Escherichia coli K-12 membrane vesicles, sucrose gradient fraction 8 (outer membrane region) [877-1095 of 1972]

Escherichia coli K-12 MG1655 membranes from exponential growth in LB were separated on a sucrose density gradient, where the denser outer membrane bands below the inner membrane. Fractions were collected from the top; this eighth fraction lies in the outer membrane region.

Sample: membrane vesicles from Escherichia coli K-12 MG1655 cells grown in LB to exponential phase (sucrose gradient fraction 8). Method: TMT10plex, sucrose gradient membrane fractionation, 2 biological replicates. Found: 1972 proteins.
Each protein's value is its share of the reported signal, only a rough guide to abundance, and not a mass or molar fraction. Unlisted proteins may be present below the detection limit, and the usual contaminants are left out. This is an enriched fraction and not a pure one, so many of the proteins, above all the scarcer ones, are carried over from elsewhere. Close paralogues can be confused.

877. yjiA, Zinc chaperone YjiA — 0.022%
878. dedA, Protein DedA — 0.022%, known location: cell inner membrane
879. fabY, Probable acyltransferase FabY — 0.022%
880. birA, Bifunctional ligase/repressor BirA — 0.022%
881. glnL, Sensory histidine kinase/phosphatase NtrB — 0.022%, known location: cytoplasm
882. ycfL, Uncharacterized protein YcfL — 0.022%
883. rarA, Replication-associated recombination protein A — 0.022%
884. ilvB, Acetolactate synthase isozyme 1 large subunit — 0.022%
885. ycbJ, Uncharacterized protein YcbJ — 0.022%
886. yedS, Putative outer membrane protein YedS — 0.021%, known location: cell outer membrane
887. rlhA, 23S rRNA 5-hydroxycytidine C2501 synthase — 0.021%
888. mlaE, Intermembrane phospholipid transport system permease protein MlaE — 0.021%, known location: cell inner membrane
889. narZ, Respiratory nitrate reductase 2 alpha chain — 0.021%, known location: cell membrane
890. fabF, 3-oxoacyl-[acyl-carrier-protein] synthase 2 — 0.021%
891. murE, UDP-N-acetylmuramoyl-L-alanyl-D-glutamate--2,6-diaminopimelate ligase — 0.021%, known location: cytoplasm
892. secE, Protein translocase subunit SecE — 0.021%, known location: cell inner membrane
893. brnQ, Branched-chain amino acid permease BrnQ — 0.021%, known location: cell inner membrane
894. argS, Arginine--tRNA ligase — 0.021%, known location: cytoplasm
895. ampH, D-alanyl-D-alanine-carboxypeptidase/endopeptidase AmpH — 0.021%, known location: cell inner membrane
896. ccmE, Cytochrome c-type biogenesis protein CcmE — 0.021%, known location: cell inner membrane
897. dppA, Dipeptide-binding protein — 0.021%, known location: periplasm
898. creA, Protein CreA — 0.021%
899. lsrR, Transcriptional regulator LsrR — 0.021%, known location: cytoplasm
900. baeS, Signal transduction histidine-protein kinase BaeS — 0.021%, known location: cell inner membrane
901. csiE, Stationary phase-inducible protein CsiE — 0.021%
902. aaeA, p-hydroxybenzoic acid efflux pump subunit AaeA — 0.021%, known location: cell inner membrane
903. malX, PTS system maltose-specific EIICB component — 0.021%, known location: cell inner membrane
904. glyA, Serine hydroxymethyltransferase — 0.021%, known location: cytoplasm
905. yccS, Inner membrane protein YccS — 0.021%, known location: cell inner membrane
906. pth, Peptidyl-tRNA hydrolase — 0.021%, known location: cytoplasm
907. pepN, Aminopeptidase N — 0.02%, known location: cell inner membrane
908. mepS, Murein DD-endopeptidase MepS/Murein LD-carboxypeptidase — 0.02%, known location: cell outer membrane
909. rstB, Sensor protein RstB — 0.02%, known location: cell inner membrane
910. intA, Prophage integrase IntA — 0.02%
911. ypdA, Sensor histidine kinase YpdA — 0.02%, known location: cell inner membrane
912. pgm, Phosphoglucomutase — 0.02%, known location: cytoplasm
913. phoR, Phosphate regulon sensor protein PhoR — 0.02%, known location: cell inner membrane
914. dauA, C4-dicarboxylic acid transporter DauA — 0.02%, known location: cell inner membrane
915. srkA, Stress response kinase A — 0.02%, known location: cytoplasm
916. lpxK, Tetraacyldisaccharide 4'-kinase — 0.02%
917. hfq, RNA-binding protein Hfq — 0.02%, known location: cytoplasm
918. rsmH, Ribosomal RNA small subunit methyltransferase H — 0.02%, known location: cytoplasm
919. dgcI, Probable diguanylate cyclase DgcI — 0.02%, known location: cell membrane
920. fdoI, Formate dehydrogenase, cytochrome b556(fdo) subunit — 0.02%, known location: cell inner membrane
921. fdnH, Formate dehydrogenase, nitrate-inducible, iron-sulfur subunit — 0.02%, known location: cell inner membrane
922. dsbB, Disulfide bond formation protein B — 0.02%, known location: cell inner membrane
923. yedI, Inner membrane protein YedI — 0.02%, known location: cell inner membrane
924. glpF, Glycerol uptake facilitator protein — 0.02%, known location: cell inner membrane
925. ftsW, Probable peptidoglycan glycosyltransferase FtsW — 0.02%, known location: cell inner membrane
926. yidE, Putative transport protein YidE — 0.019%, known location: cell membrane
927. srlA, PTS system glucitol/sorbitol-specific EIIC component — 0.019%, known location: cell inner membrane
928. pckA, Phosphoenolpyruvate carboxykinase (ATP) — 0.019%, known location: cytoplasm
929. tsaB, tRNA threonylcarbamoyladenosine biosynthesis protein TsaB — 0.019%, known location: cytoplasm
930. yjjX, Inosine/xanthosine triphosphatase — 0.019%
931. kbl, 2-amino-3-ketobutyrate coenzyme A ligase — 0.019%
932. nrfA, Cytochrome c-552 — 0.019%, known location: periplasm
933. ygjP, UTP pyrophosphatase — 0.019%
934. deoC, Deoxyribose-phosphate aldolase — 0.019%, known location: cytoplasm
935. rsxE, Ion-translocating oxidoreductase complex subunit E — 0.019%, known location: cell inner membrane
936. modC, Molybdenum import ATP-binding protein ModC — 0.019%, known location: cell inner membrane
937. pbpG, D-alanyl-D-alanine endopeptidase — 0.019%, known location: periplasm
938. mpl, UDP-N-acetylmuramate--L-alanyl-gamma-D-glutamyl-meso-2,6-diaminoheptandioate ligase — 0.019%, known location: secreted
939. yfjW, Uncharacterized protein YfjW — 0.019%, known location: cell membrane
940. cra, Catabolite repressor/activator — 0.019%
941. ypfJ, Uncharacterized protein YpfJ — 0.019%, known location: membrane
942. thrC, Threonine synthase — 0.019%
943. cusR, Transcriptional regulatory protein CusR — 0.019%, known location: cytoplasm
944. pstS, Phosphate-binding protein PstS — 0.019%, known location: periplasm
945. waaL, O-antigen ligase — 0.019%, known location: cell inner membrane
946. nhaB, Na(+)/H(+) antiporter NhaB — 0.019%, known location: cell inner membrane
947. ycjX, Ras-like GTPase YcjX — 0.019%
948. trxA, Thioredoxin 1 — 0.019%
949. dhaL, PEP-dependent dihydroxyacetone kinase, ADP-binding subunit DhaL — 0.019%, known location: cytoplasm
950. mnmA, tRNA-specific 2-thiouridylase MnmA — 0.019%, known location: cytoplasm
951. pgsA, CDP-diacylglycerol--glycerol-3-phosphate 3-phosphatidyltransferase — 0.019%, known location: cell inner membrane
952. serA, D-3-phosphoglycerate dehydrogenase — 0.019%
953. hisP, Histidine/lysine/arginine/ornithine transport ATP-binding protein HisP — 0.018%, known location: cell inner membrane
954. pldB, Lysophospholipase L2 — 0.018%, known location: cell inner membrane
955. purT, Formate-dependent phosphoribosylglycinamide formyltransferase — 0.018%
956. rffH, Glucose-1-phosphate thymidylyltransferase 2 — 0.018%
957. flhA, Flagellar biosynthesis protein FlhA — 0.018%, known location: cell inner membrane
958. ydeN, Uncharacterized sulfatase YdeN — 0.018%
959. pfkA, ATP-dependent 6-phosphofructokinase isozyme 1 — 0.018%, known location: cytoplasm
960. aaaT, L-amino acid N-acetyltransferase AaaT — 0.018%
961. ppsR, Phosphoenolpyruvate synthase regulatory protein — 0.018%
962. hypE, Carbamoyl dehydratase HypE — 0.018%
963. fadD, Long-chain-fatty-acid--CoA ligase — 0.018%, known location: cell membrane
964. ubiK, Ubiquinone biosynthesis accessory factor UbiK — 0.018%, known location: cytoplasm
965. potC, Spermidine/putrescine transport system permease protein PotC — 0.018%, known location: cell inner membrane
966. mdtB, Multidrug resistance protein MdtB — 0.018%, known location: cell inner membrane
967. yciC, UPF0259 membrane protein YciC — 0.018%, known location: cell inner membrane
968. narL, Nitrate/nitrite response regulator protein NarL — 0.018%
969. glpQ, Glycerophosphodiester phosphodiesterase, periplasmic — 0.018%, known location: periplasm
970. rlmE, Ribosomal RNA large subunit methyltransferase E — 0.018%, known location: cytoplasm
971. inaA, Protein InaA — 0.018%
972. gss, Bifunctional glutathionylspermidine synthetase/amidase — 0.018%
973. csqR, HTH-type transcriptional repressor CsqR — 0.018%
974. udp, Uridine phosphorylase — 0.018%, known location: cytoplasm
975. gsk, Guanosine-inosine kinase — 0.018%
976. hda, DnaA regulatory inactivator Hda — 0.018%, known location: cell inner membrane
977. hypB, Hydrogenase maturation factor HypB — 0.018%
978. ade, Adenine deaminase — 0.018%
979. ygiC, Putative acid--amine ligase YgiC — 0.018%
980. ppk, Polyphosphate kinase — 0.018%, known location: cell membrane
981. hpt, Hypoxanthine phosphoribosyltransferase — 0.018%, known location: cytoplasm
982. gcvP, Glycine dehydrogenase (decarboxylating) — 0.018%
983. ytfB, Cell division protein YtfB — 0.018%, known location: cell inner membrane
984. cusS, Sensor histidine kinase CusS — 0.018%, known location: cell inner membrane
985. yjbB, Putative inorganic phosphate export protein YjbB — 0.018%, known location: cell inner membrane
986. insH1, Transposase InsH for insertion sequence element IS5A — 0.018%
987. lpxT, Lipid A 1-diphosphate synthase — 0.018%, known location: cell inner membrane
988. uppP, Undecaprenyl-diphosphatase — 0.018%, known location: cell inner membrane
989. dxr, 1-deoxy-D-xylulose 5-phosphate reductoisomerase — 0.018%
990. rfbC, dTDP-4-dehydrorhamnose 3,5-epimerase — 0.018%
991. yciA, Acyl-CoA thioester hydrolase YciA — 0.018%
992. fhuC, Iron(3+)-hydroxamate import ATP-binding protein FhuC — 0.018%, known location: cell inner membrane
993. yhbY, RNA-binding protein YhbY — 0.018%, known location: cytoplasm
994. amiA, N-acetylmuramoyl-L-alanine amidase AmiA — 0.018%, known location: periplasm
995. ynfC, UPF0257 lipoprotein YnfC — 0.018%, known location: cell membrane
996. mdlB, Multidrug resistance-like ATP-binding protein MdlB — 0.018%, known location: cell inner membrane
997. murA, UDP-N-acetylglucosamine 1-carboxyvinyltransferase — 0.018%, known location: cytoplasm
998. frsA, Esterase FrsA — 0.018%
999. aroK, Shikimate kinase 1 — 0.018%, known location: cytoplasm
1000. gpmA, 2,3-bisphosphoglycerate-dependent phosphoglycerate mutase — 0.017%
1001. oxyR, DNA-binding transcriptional dual regulator OxyR — 0.017%
1002. viaA, Regulatory protein ViaA — 0.017%, known location: cytoplasm and cell inner membrane
1003. ibpA, Small heat shock protein IbpA — 0.017%, known location: cytoplasm
1004. glrR, Transcriptional regulatory protein GlrR — 0.017%, known location: cytoplasm
1005. pstA, Phosphate transport system permease protein PstA — 0.017%, known location: cell inner membrane
1006. rlmJ, Ribosomal RNA large subunit methyltransferase J — 0.017%
1007. purM, Phosphoribosylformylglycinamidine cyclo-ligase — 0.017%, known location: cytoplasm
1008. ampG, Anhydromuropeptide permease — 0.017%, known location: cell inner membrane
1009. miaA, tRNA dimethylallyltransferase — 0.017%
1010. hypD, Hydrogenase maturation factor HypD — 0.017%
1011. rapZ, RNase adapter protein RapZ — 0.017%
1012. mlaC, Intermembrane phospholipid transport system binding protein MlaC — 0.017%, known location: periplasm
1013. yrfG, GMP/IMP nucleotidase YrfG — 0.017%
1014. cdd, Cytidine deaminase — 0.017%
1015. fdnI, Formate dehydrogenase, nitrate-inducible, cytochrome b556(Fdn) subunit — 0.017%, known location: cell inner membrane
1016. atpE, ATP synthase subunit c — 0.017%, known location: cell inner membrane
1017. cysE, Serine acetyltransferase — 0.017%, known location: cytoplasm
1018. insL1, Putative transposase InsL for insertion sequence element IS186A — 0.017%
1019. cysG, Siroheme synthase — 0.017%
1020. ypdB, Transcriptional regulatory protein YpdB — 0.017%, known location: cytoplasm
1021. rsmA, Ribosomal RNA small subunit methyltransferase A — 0.017%, known location: cytoplasm
1022. recJ, Single-stranded-DNA-specific exonuclease RecJ — 0.017%
1023. yccF, Inner membrane protein YccF — 0.016%, known location: cell inner membrane
1024. tktA, Transketolase 1 — 0.016%
1025. wecE, dTDP-4-amino-4,6-dideoxygalactose transaminase — 0.016%
1026. baeR, Transcriptional regulatory protein BaeR — 0.016%, known location: cytoplasm
1027. sdhD, Succinate dehydrogenase hydrophobic membrane anchor subunit — 0.016%, known location: cell inner membrane
1028. rnlA, mRNA endoribonuclease toxin LS — 0.016%, known location: cytoplasm
1029. kdsA, 2-dehydro-3-deoxyphosphooctonate aldolase — 0.016%, known location: cytoplasm
1030. ubiG, Ubiquinone biosynthesis O-methyltransferase — 0.016%, known location: cytoplasm
1031. aspC, Aspartate aminotransferase — 0.016%, known location: cytoplasm
1032. nhaA, Na(+)/H(+) antiporter NhaA — 0.016%, known location: cell inner membrane
1033. prlC, Oligopeptidase A — 0.016%
1034. hprR, Transcriptional regulatory protein HprR — 0.016%, known location: cytoplasm
1035. lrhA, Probable HTH-type transcriptional regulator LrhA — 0.016%
1036. ubiD, 3-octaprenyl-4-hydroxybenzoate carboxy-lyase — 0.016%, known location: cell membrane
1037. cpoB, Cell division coordinator CpoB — 0.016%, known location: periplasm
1038. ybgC, Acyl-CoA thioester hydrolase YbgC — 0.016%, known location: cell inner membrane
1039. holA, DNA polymerase III subunit delta — 0.016%
1040. yjjI, Uncharacterized protein YjjI — 0.016%
1041. dusA, tRNA-dihydrouridine(20/20a) synthase — 0.016%
1042. mepM, Murein DD-endopeptidase MepM — 0.016%, known location: cell inner membrane
1043. bcsE, Cyclic di-GMP binding protein BcsE — 0.016%
1044. infA, Translation initiation factor IF-1 — 0.016%, known location: cytoplasm
1045. ghxP, Guanine/hypoxanthine permease GhxP — 0.016%, known location: cell inner membrane
1046. frr, Ribosome-recycling factor — 0.016%, known location: cytoplasm
1047. ddlB, D-alanine--D-alanine ligase B — 0.016%, known location: cytoplasm
1048. dppC, Dipeptide transport system permease protein DppC — 0.016%, known location: cell inner membrane
1049. hemH, Ferrochelatase — 0.016%, known location: cytoplasm
1050. mprA, Transcriptional repressor MprA — 0.016%
1051. crl, Sigma factor-binding protein Crl — 0.015%, known location: cytoplasm
1052. yniA, Probable ketoamine kinase YniA — 0.015%
1053. aroP, Aromatic amino acid transport protein AroP — 0.015%, known location: cell inner membrane
1054. fliI, Flagellum-specific ATP synthase — 0.015%, known location: cytoplasm
1055. yobH, Uncharacterized protein YobH — 0.015%
1056. uspG, Universal stress protein UP12 — 0.015%
1057. thiL, Thiamine-monophosphate kinase — 0.015%, found in 1 of 2
1058. ybhA, Pyridoxal phosphate phosphatase YbhA — 0.015%
1059. exbD, Biopolymer transport protein ExbD — 0.015%, found in 1 of 2, known location: cell inner membrane
1060. ycjF, UPF0283 membrane protein YcjF — 0.015%, known location: cell inner membrane
1061. ribD, Riboflavin biosynthesis protein RibD — 0.015%
1062. rimJ, [Ribosomal protein uS5]-alanine N-acetyltransferase — 0.015%, known location: cytoplasm
1063. cspE, Cold shock-like protein CspE — 0.015%, known location: cytoplasm
1064. menA, 1,4-dihydroxy-2-naphthoate octaprenyltransferase — 0.015%, known location: cell inner membrane
1065. cadB, Cadaverine/lysine antiporter — 0.015%, known location: cell inner membrane
1066. pdxH, Pyridoxine/pyridoxamine 5'-phosphate oxidase — 0.015%
1067. dsbE, Thiol:disulfide interchange protein DsbE — 0.015%, known location: cell inner membrane
1068. yicC, Endoribonuclease YicC — 0.015%
1069. mrr, Type IV methyl-directed restriction enzyme EcoKMrr — 0.015%
1070. tyrB, Aromatic-amino-acid aminotransferase — 0.015%, known location: cytoplasm
1071. yajR, Inner membrane transport protein YajR — 0.015%, known location: cell inner membrane
1072. yjaH, Uncharacterized protein YjaH — 0.015%
1073. waaF, Lipopolysaccharide heptosyltransferase 2 — 0.015%
1074. nirC, Nitrite transporter NirC — 0.015%, known location: cell inner membrane
1075. yhgE, Uncharacterized protein YhgE — 0.015%, known location: cell membrane
1076. dnaN, Beta sliding clamp — 0.015%, known location: cytoplasm
1077. yjiN, Uncharacterized protein YjiN — 0.015%, known location: cell membrane
1078. xerC, Tyrosine recombinase XerC — 0.015%, known location: cytoplasm
1079. nrdD, Anaerobic ribonucleoside-triphosphate reductase — 0.015%
1080. tatE, Sec-independent protein translocase protein TatE — 0.015%, known location: cell inner membrane
1081. speG, Spermidine N(1)-acetyltransferase — 0.015%, known location: cytoplasm
1082. ubiU, Ubiquinone biosynthesis protein UbiU — 0.015%
1083. yebO, Uncharacterized protein YebO — 0.015%, known location: cell membrane
1084. frmA, S-(hydroxymethyl)glutathione dehydrogenase — 0.015%, known location: cytoplasm
1085. yhfK, Uncharacterized protein YhfK — 0.015%, known location: cell membrane
1086. yqjE, Inner membrane protein YqjE — 0.015%, known location: cell inner membrane
1087. kdgR, HTH-type transcriptional regulator KdgR — 0.015%, known location: cytoplasm
1088. uraA, Uracil permease — 0.014%, known location: cell inner membrane
1089. fxsA, UPF0716 protein FxsA — 0.014%, known location: cell inner membrane
1090. dgcP, Diguanylate cyclase DgcP — 0.014%
1091. fecE, Fe(3+) dicitrate transport ATP-binding protein FecE — 0.014%, known location: cell inner membrane
1092. phoP, Transcriptional regulatory protein PhoP — 0.014%, known location: cytoplasm
1093. fetB, Probable iron export permease protein FetB — 0.014%, known location: cell inner membrane
1094. ydjY, Uncharacterized protein YdjY — 0.014%
1095. rluF, Dual-specificity RNA pseudouridine synthase RluF — 0.014%